Title: COPRS Coordinator of PRMT5 and differentiation stimulator in Homo sapiens [Q9NQ92]

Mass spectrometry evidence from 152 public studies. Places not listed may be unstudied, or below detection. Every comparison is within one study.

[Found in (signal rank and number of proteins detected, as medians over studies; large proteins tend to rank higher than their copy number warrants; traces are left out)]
- IMR-90 cells [no. 1900 of 7500 (1 study)]
- synovial fibroblasts [no. 1300 of 2200 (1 study)]
- lymphoma cell lines [no. 3100 of 9100 (1 study)]
- dermal fibroblasts [no. 2900 of 7100 (2 studies, 2200 to 3600)]
- pancreatic cancer cell lines [no. 2300 of 3500 (1 study)]
- A375 cells [no. 3400 of 7400 (2 studies, 1300 to 5400)]
- HAP1 cells [no. 3600 of 8600 (3 studies, 2800 to 6100)]
- BeWo b30 cells [no. 2300 of 3300 (1 study)]
- PANC-1 cells [no. 3400 of 7200 (4 studies, 3100 to 4800)]
- A2780 cells [no. 3500 of 7600 (2 studies, 3200 to 3700)]
- K562 cells [no. 3500 of 7300 (7 studies, 1600 to 5600)]
- cultured breast cell line [no. 3500 of 6900 (1 study)]
- A549-ACE2 cells [no. 3200 of 5700 (1 study)]
- HCT116 cells [no. 3600 of 7200 (6 studies, 1600 to 6400)]
- cholangiocytes [no. 3700 of 7500 (1 study)]
- HEK293T cells [no. 3700 of 7200 (10 studies, middle half 2500 to 4300)]
- PSN1 cells [no. 4200 of 8900 (1 study)]
- colon cancer cells [no. 3500 of 6100 (1 study)]
- 22Rv1 cells [no. 3400 of 5400 (2 studies, 3300 to 3400)]
- neural progenitor cells [no. 3700 of 6500 (2 studies, 3500 to 4000)]
- monocyte-derived macrophages [no. 3700 of 6300 (2 studies, 3600 to 3800)]
- U2OS cells [no. 3800 of 6600 (3 studies, 2900 to 4300)]
- HEK293 cells [no. 4000 of 7200 (16 studies, middle half 3200 to 4800)]
- A549-ACE2 cells (Homo sapiens with Severe acute respiratory syndrome coronavirus 2) [no. 3600 of 5700 (1 study)]
- Flp-In 293 cells [no. 4200 of 7700 (1 study)]
- NB1 cells [no. 4300 of 8300 (2 studies, 3400 to 5200)]
- A549-ACE2 cells (Homo sapiens with Severe acute respiratory syndrome-related coronavirus) [no. 3600 of 5700 (1 study)]
- K029A cells [no. 3800 of 6300 (1 study)]
- EBC-1 cells [no. 4000 of 7100 (1 study)]
- PC-3 cells [no. 4200 of 7500 (2 studies, 3300 to 5100)]
- fibroblasts [no. 3800 of 6000 (2 studies, 2800 to 4800)]
- A549 cells (Homo sapiens with Simian adenovirus Y25 with Severe acute respiratory syndrome coronavirus 2) [no. 3900 of 6400 (1 study)]
- HEK293 Flp-In cells [no. 4500 of 8400 (1 study)]
- 1321N1 cells [no. 5100 of 11000 (1 study)]
- HMC3 cells [no. 4500 of 8200 (1 study)]
- HFFF-TERT fibroblasts (Homo sapiens with human cytomegalovirus) [no. 3800 of 5800 (1 study)]
- MD55A3 cells [no. 4300 of 7700 (1 study)]
- SKOV3-IP1 cells [no. 4000 of 6300 (1 study)]
- U-87 MG cells [no. 4300 of 7400 (1 study)]
- A549 cells (Homo sapiens with Influenza A virus) [no. 3700 of 5600 (1 study)]
- A549 cells (Homo sapiens with Severe acute respiratory syndrome coronavirus 2) [no. 3900 of 6000 (2 studies, 3200 to 4600)]
- A549 cells [no. 4300 of 7400 (7 studies, 3900 to 4800)]
- RKO cells [no. 4300 of 7200 (2 studies, 4000 to 4600)]
- neurons [no. 3800 of 5800 (1 study)]
- GAMG cells [no. 4300 of 7400 (1 study)]
- Jurkat cells [no. 4600 of 8400 (3 studies, 4300 to 5900)]
- Huh7 cells [no. 4800 of 9000 (2 studies, 4500 to 5100)]
- HT-29 cells [no. 5000 of 9400 (2 studies, 4800 to 5100)]
- mammary xenograft tumor (Homo sapiens with Mus musculus) [no. 4600 of 8100 (1 study)]
- SW1463 cells [no. 4800 of 8600 (1 study)]
- embryonic stem cells [no. 4500 of 7200 (1 study)]
- SNU-C5 cells (Homo sapiens with Escherichia coli) [no. 5100 of 9100 (1 study)]
- HT-1080 cells [no. 5000 of 8900 (1 study)]
- MIA PaCa-2 cells [no. 4200 of 6100 (3 studies, 4200 to 4500)]
- SNU-C5 cells [no. 4800 of 8000 (1 study)]
- LPS141 cells [no. 4400 of 6600 (1 study)]
- MCF7 cells [no. 4900 of 8100 (2 studies, 4000 to 5700)]
- prostate cancer cells [no. 5300 of 9600 (1 study)]
- HaCaT cells [no. 5100 of 9000 (2 studies, 4900 to 5400)]
- MDA-MB-231 cells [no. 4800 of 7700 (5 studies, 3200 to 6700)]
- fibroblasts (Homo sapiens with Murine respirovirus) [no. 4700 of 7300 (1 study)]
- Merkel cell carcinoma xenograft tumor (Homo sapiens with Mus musculus) [no. 5700 of 11000 (1 study)]
- HUVEC [no. 5200 of 8900 (2 studies, 4800 to 5600)]
- LNCaP cells [no. 4900 of 7800 (2 studies, 4600 to 5200)]
- induced pluripotent stem cells [no. 5200 of 8700 (2 studies, 5100 to 5300)]
- A549-hACE2 cells (Homo sapiens with Severe acute respiratory syndrome coronavirus 2) [no. 4600 of 6700 (1 study)]
- cardiac endothelial cells [no. 5200 of 8400 (1 study)]
- A549-hACE2 cells [no. 4600 of 6700 (1 study)]
- SNU-423 cells [no. 4600 of 6600 (1 study)]
- LM2 cells [no. 4900 of 7100 (1 study)]
- HepG2 cells [no. 5200 of 7800 (3 studies, 4100 to 5700)]
- urothelial cells (Homo sapiens with BK polyomavirus) [no. 5100 of 7500 (1 study)]
- kidney endothelial cells [no. 5400 of 8500 (1 study)]
- MAST109 cells [no. 5600 of 8700 (1 study)]
- MCF10A cells [no. 5100 of 7400 (3 studies, 4700 to 6400)]
- T-REx-293 cells [no. 5600 of 8900 (1 study)]
- SEM cells [no. 5400 of 8100 (1 study)]
- Mast97 cells [no. 5600 of 8700 (1 study)]
- iPSC-derived cardiomyocytes [no. 6300 of 11000 (1 study)]
- lung endothelial cells [no. 5600 of 8500 (1 study)]
- urothelial cells [no. 5200 of 7500 (1 study)]
- blood outgrowth endothelial cells [no. 5600 of 8300 (1 study)]
- liver endothelial cells [no. 5600 of 8400 (1 study)]
- aortic endothelial cells [no. 5700 of 8600 (1 study)]
- brain endothelial cells [no. 5700 of 8500 (1 study)]
- endothelial colony forming cells [no. 5700 of 8300 (1 study)]
- NALM-6 cells [no. 5700 of 8100 (1 study)]
- KCNR cells [no. 5900 of 8700 (1 study)]

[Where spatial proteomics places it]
- cytosol (UniProt gives nucleus) [U2OS cells, HEK293 cells, SGBS adipocytes, SGBS preadipocytes, iNeurons, A549 cells]

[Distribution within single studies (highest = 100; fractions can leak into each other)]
- CAL-51 cells 100, MDA-MB-157 cells 98, T47D cells 73, HCC38 cells 72, down to HCC1143 cells 54
- SK-MEL-1 cells 100, SK-MEL-3 cells 74, SH-4 cells 63, G-361 cells 52, down to A375 cells 17
- HEK293T cells 100, CAL-33 cells 58, Jurkat cells 51, SK-N-AS cells 48
- SNU-387 cells 100, HLE cells 99, PH5CH hepatocytes 72, Huh7 cells 30, down to PLC/PRF/5 cells 4
- PH5CM-LTb1 cells 100, PH5CH-LTm cells 83, HLE cells 80, SNU-387 cells 80, down to PLC/PRF/5 cells 3

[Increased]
- human HCT15 colon cancer cells; 0.2 mM palmitic acid (24 h) vs BSA vehicle: 1.6-fold (n=6)
- proliferative early-passage human IMR90 lung fibroblasts; Inflachromene (5 days) vs untreated: 1.5-fold (n=3)
- H9 human embryonic stem cells differentiating into induced neurons by NGN2 induction; day 1 vs day 0 of neuronal differentiation: 2.1-fold (n=2)
- H9 human embryonic stem cells differentiating into induced neurons by NGN2 induction; day 2 vs day 0 of neuronal differentiation: 1.6-fold (n=2)
- H9 human embryonic stem cells differentiating into induced neurons by NGN2 induction; day 4 vs day 0 of neuronal differentiation: 1.5-fold (n=2)
- H9 human embryonic stem cells differentiating into induced neurons by NGN2 induction; day 6 vs day 0 of neuronal differentiation: 1.8-fold (n=2); this study has 2 more such comparisons
- human MCF-7 breast cancer cells FACS-sorted from 3D spheroids; co-culture with neural progenitor cells vs spheroids alone: 3.3-fold (n=4)
- human MDA-MB-231 breast cancer cells; palbociclib (7 days) vs DMSO, serum-free medium for the last 24 h: 1.4-fold (n=3)
- human OCI-Ly18 diffuse large B cell lymphoma cells; EZH2 inhibitor vs DMSO: 1.6-fold (n=4)
- human OCI-Ly18 diffuse large B cell lymphoma cells; DOT1L inhibitor plus EZH2 inhibitor vs DMSO: 1.5-fold (n=4)
- human PaTu-8988T pancreatic cancer cells; 5 uM brequinar (24 h) vs DMSO: 1.7-fold (n=3)
- human PSN1 pancreatic cancer cells; JNJ-64619178 plus indisulam (96 h) vs DMSO: 1.5-fold (n=8)
- human SKBR3 cells; 10-fold excess cysteine vs complete medium (24 h): 1.5-fold (n=3)
- human SUM159 breast cancer cells; MZ1-resistant vs parental: 1.8-fold (n=4)
- human U1 promonocytic cells latently infected with HIV-1; prostratin vs untreated: 1.8-fold (n=3)
- human U1 promonocytic cells latently infected with HIV-1; DON plus prostratin vs untreated: 1.9-fold (n=3)

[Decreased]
- human ALL-SIL T-cell acute lymphoblastic leukemia cells; triciribine (6 h) vs DMSO (6 h): 1.3-fold (n=4)
- differentiated epithelial cells of human colon organoids grown in vitro vs stem cells of human colon organoids grown in vitro; differentiated cells vs stem cells: 3.1-fold (n=3)
- cultured human cells; FBL knockdown vs scrambled control, 96 h: 1.3-fold (n=3)
- adipocytes differentiated in culture from stromal vascular fraction cells of human subcutaneous adipose tissue; rosiglitazone vs solvent control: quantified only in solvent (n=7)
- human gingival fibroblasts cultured in vitro; HSV-1 infection 36 h vs 0 h: 1.5-fold (n=3)
- human gingival fibroblasts cultured in vitro; HSV-1 infection 48 h vs 0 h: 1.6-fold (n=3)
- human gingival fibroblasts cultured in vitro; HSV-1 infection 72 h vs 0 h: 1.9-fold (n=3)
- human HL-60 acute myeloid leukemia cells; venetoclax-azacitidine resistant subline vs parental: 1.6-fold (n=4)
- human HMC3 microglial cells; narciclasine (24 h) vs DMSO: 1.8-fold (n=3)
- human HMC3 microglial cells; Torin2 (24 h) vs DMSO: 1.8-fold (n=3)
- proliferative early-passage human IMR90 lung fibroblasts; serum starvation (0.01% FBS, 1 day) vs complete medium: 1.9-fold (n=3)
- day-12 induced neurons derived from human H9 embryonic stem cells; FAM134A/B/C triple knockout vs wild type: 1.3-fold (n=3)
- day-12 induced neurons derived from human H9 embryonic stem cells; FAM134A/B/C and TEX264 quadruple knockout vs wild type: 1.3-fold (n=3)
- day-12 induced neurons derived from human H9 embryonic stem cells; FAM134A/B/C, TEX264 and CCPG1 quintuple knockout vs wild type: 1.5-fold (n=3)
- human induced pluripotent stem cells 201B7 vs human dermal fibroblasts HDF1388 in culture; iPSC 201B7 vs parental dermal fibroblasts: 1.9-fold (n=3)
- human NGN3-inducible iPSC-derived neurons (NGN3m line) differentiated in culture; day 3 vs day 0 of doxycycline-induced NGN3 differentiation: quantified only in Day 0 (n=3)
- human NGN3-inducible iPSC-derived neurons (NGN3m line) differentiated in culture; day 5 vs day 0 of doxycycline-induced NGN3 differentiation: quantified only in Day 0 (n=3)
- human K562 chronic myeloid leukemia cells and their imatinib-resistant derivative ImR; imatinib-resistant ImR vs parental K562, both drug-free: 1.3-fold (n=4)
- human LNCaP cells; compound T (48 h) vs DMSO: 1.6-fold (n=3)
- human MCF7 breast cancer cells; tamoxifen-resistant (TAMR) vs parental, both serum-starved and unstimulated: 1.7-fold (n=3)
- human MCF7 breast cancer cells; long-term estrogen-deprived (LTED) cells in their own estrogen-free medium vs parental cells in normal medium: 1.8-fold (n=3)
- human MDA-MB-231 breast cancer cells; WEHI-092 (10 µM, 24 h) vs DMSO: 2-fold (n=4)
- human MDA-MB-231 breast cancer cells; WEHI-092 (6 h) vs DMSO: 1.6-fold (n=5)
- human MM.1S multiple myeloma cells; E14 (1 µM, 18 h) vs DMSO: 2-fold (n=4)
- human NCI-H660 cells; compound T (48 h) vs DMSO: quantified only in H660 DMSO (n=3)
- human PANC-1 pancreatic cancer cells; PRLX-93936 (500 nM, 10 h) vs DMSO: 1.9-fold (n=3)
- human pancreatic ductal adenocarcinoma cells; JWJ-01-306 (5 days) vs DMSO: 1.6-fold (n=3)
- PMA-differentiated human THP-1 macrophages; MVA infection (12 h) vs mock-infected (12 h): 1.3-fold (n=2)

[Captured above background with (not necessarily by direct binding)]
- anti-FLAG pull-downs from human A549 cells; FLAG-Usp25 pull-down vs FLAG tag alone, both infected with influenza A H1N1pdm virus: 2.1-fold (n=3)
- co-immunoprecipitates from transfected human cells; IL-12alpha co-IP vs empty vector, both UV-irradiated: 3.7-fold (n=3)
- co-immunoprecipitates from transfected human cells; IL-23alpha co-IP vs empty vector, both UV-irradiated: 3.2-fold (n=3)
- streptavidin BioID pull-downs from human HEK293 T-REx Flp-In cells; BirA*-FTO pull-down vs NLS-BirA*: quantified only in FTO bait (n=4)
- anti-FLAG pull-downs from human HEK293 cells stably expressing FLAG-HA-tagged proteins; KAT6A WH1 KQ-AA mutant pull-down vs GFP alone: quantified only in KAT6A WH1 mutant (n=3)
- streptavidin pull-downs from human cells with doxycycline-induced NRAS Q61R expression after 14 days of senescence induction; 673A-MA probe pull-down vs DMSO no-probe control: quantified only in 673A-MA probe (n=4)

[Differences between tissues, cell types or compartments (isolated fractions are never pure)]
- Homo sapiens; immortalized HCMEC/D3 cells vs primary HBMVEC: 1.7-fold higher (n=3)
- Homo sapiens; HepG2 cells vs PH5CH hepatocytes: 8.5-fold lower (n=3)

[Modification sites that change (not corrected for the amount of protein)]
- S61 phosphorylation (Q9NQ92): human cardiac myocytes (HCM) in culture; 10% serum (10 min) vs untreated: 3-fold higher (n=4)
- S61 phosphorylation (Q9NQ92): human ML-1 cells; 10% serum (10 min) vs untreated: 2.6-fold higher (n=4)
- S66 phosphorylation (Q9NQ92): human RPE1 epithelial cells; DYRK1B-SFB overexpression (doxycycline, 36 h) vs DYRK1B control line: 1.4-fold lower (n=2)
- S66 phosphorylation (Q9NQ92): human RPE-1 retinal pigment epithelial cells; kinase-dead DYRK1A(K188R)-SFB vs wild-type DYRK1A-SFB overexpression: 2-fold higher (n=4)
- S66 phosphorylation (Q9NQ92): differentiated human SGBS adipocytes at day 12; 2 µM rosiglitazone vs solvent control: 3.5-fold higher (n=4)
- S66 phosphorylation (Q9NQ92): differentiated human SGBS adipocytes at day 12 vs human SGBS preadipocytes; differentiated adipocytes (solvent) vs preadipocytes: 3.7-fold lower (n=4)